Transducin beta like 2 (TBL2), Sus scrofa

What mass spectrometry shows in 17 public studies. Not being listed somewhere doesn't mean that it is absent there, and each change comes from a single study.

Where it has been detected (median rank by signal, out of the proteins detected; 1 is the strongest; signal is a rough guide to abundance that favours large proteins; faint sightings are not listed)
  pancreas: rank 620 of 6500 (2 studies, 300 to 950)
  pituitary gland: rank 980 of 6400 (1 study)
  granulosa cells: rank 1000 of 3700 (2 studies, 600 to 1500)
  anterior pituitary cells: rank 1500 of 6400 (1 study)
  liver: rank 1300 of 3700 (2 studies, 1300 to 1400)
  endometrium: rank 1800 of 5100 (1 study)
  kidney: rank 1600 of 3300 (1 study)
  stomach pylorus: rank 1500 of 3000 (1 study)
  ileum: rank 1600 of 3300 (1 study)
  pancreatic ductal organoids: rank 2700 of 8300 (1 study)
  stomach fundus: rank 1400 of 2400 (1 study)
  distal colon: rank 1800 of 3200 (1 study)
  proximal colon: rank 2000 of 3500 (1 study)
  duodenum: rank 2000 of 3500 (1 study)
  jejunum: rank 2200 of 3500 (1 study)
  lung lower lobe: rank 2200 of 3200 (1 study)
  cecum: rank 2300 of 3500 (1 study)
  right atrium: rank 2800 of 5200 (1 study)
  left atrium: rank 2900 of 5200 (1 study)
  lung: rank 3200 of 6100 (1 study)
  left ventricle: rank 2900 of 5000 (1 study)
  right ventricle: rank 3000 of 5000 (1 study)
  longissimus dorsi muscle: rank 3100 of 5100 (1 study)
  lung: rank 3000 of 4600 (1 study)